== Caenorhabditis elegans CELE_ZK1128.7, SHSP domain-containing protein [G5EF99] ==

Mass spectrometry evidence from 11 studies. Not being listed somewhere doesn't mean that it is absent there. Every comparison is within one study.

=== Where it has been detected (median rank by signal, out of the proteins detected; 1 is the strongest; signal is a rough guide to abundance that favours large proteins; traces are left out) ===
- young adult  #1700 of 4900 (1 study)
- whole organism  #2300 of 5200 (2 studies, 2000 to 2600)
- whole body  #2900 of 5100 (3 studies, 2000 to 2900)
- whole animal  #3800 of 6000 (1 study)

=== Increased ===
- UV-B (60 mJ/cm2, 6 h) vs mock treatment, in whole L1 larvae of Caenorhabditis elegans (wild type N2): 1.6-fold (n=5)
- UV-B (60 mJ/cm2, 6 h) vs mock treatment, in whole L1 larvae of Caenorhabditis elegans lin-52(n771) mutants: 1.7-fold (n=5)
- day 6 vs day 0, wild type, in insoluble protein aggregates from Caenorhabditis elegans: 1.9-fold (n=3)
- 200 µg/mL silica nanoparticles vs water mock control, in whole 4-day-old adult Caenorhabditis elegans EG1285 unc-47p::GFP GABAergic reporter worms: 1.8-fold (n=6)

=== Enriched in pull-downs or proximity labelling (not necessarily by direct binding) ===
- ENDU-2::EGFP pull-down vs control pull-down, in anti-GFP immunoprecipitates from Caenorhabditis elegans animals: quantified only in ENDU-2 IP (n=2)